SPBC1289.13c – Uncharacterized alpha-1,2-galactosyltransferase C1289.13c in Schizosaccharomyces pombe

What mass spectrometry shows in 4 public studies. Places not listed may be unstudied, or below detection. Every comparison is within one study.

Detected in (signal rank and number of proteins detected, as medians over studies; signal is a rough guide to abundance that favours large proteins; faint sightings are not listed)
cultured cells  no. 2000 of 3600 (1 study)

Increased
Schizosaccharomyces pombe whole-cell lysates; phosphate-free medium for 8 h vs before starvation: 1.3×
Schizosaccharomyces pombe whole-cell lysates; phosphate-free medium for 12 h vs before starvation: 1.3×
culture medium of Schizosaccharomyces pombe cells grown in defined synthetic medium for 12 h; phosphate starvation for 12 h vs phosphate-replete medium: 1.6× (n=3)

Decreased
fission yeast p41-nmt1:slp1 cells grown in EMM; thiamine (3 h, slp1 repression) vs no thiamine (3 h): 1.6× (n=4)